== C2CD2 (C2 calcium dependent domain containing 2), Canis lupus ==

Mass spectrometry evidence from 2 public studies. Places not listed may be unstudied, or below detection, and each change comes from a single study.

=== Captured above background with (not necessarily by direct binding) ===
* OSBP-TurboID vs wild-type cells without TurboID — streptavidin pull-downs from canine MDCK cells stably expressing OSBP-TurboID-HA vs streptavidin pull-downs from wild-type canine MDCK cells without TurboID — quantified only in DMSO (n=3)
* claudin 1 pull-down vs GFP alone — anti-GFP pull-downs from MDCK-C7 cells expressing tagged human claudins or GFP — 2× (n=4)
* claudin 10b pull-down vs GFP alone — anti-GFP pull-downs from MDCK-C7 cells expressing tagged human claudins or GFP — 3.7× (n=4)
* claudin 12 pull-down vs GFP alone — anti-GFP pull-downs from MDCK-C7 cells expressing tagged human claudins or GFP — 2× (n=4)
* claudin 15 pull-down vs GFP alone — anti-GFP pull-downs from MDCK-C7 cells expressing tagged human claudins or GFP — 2.2× (n=4)
* claudin 5 pull-down vs GFP alone — anti-GFP pull-downs from MDCK-C7 cells expressing tagged human claudins or GFP — 3.3× (n=4)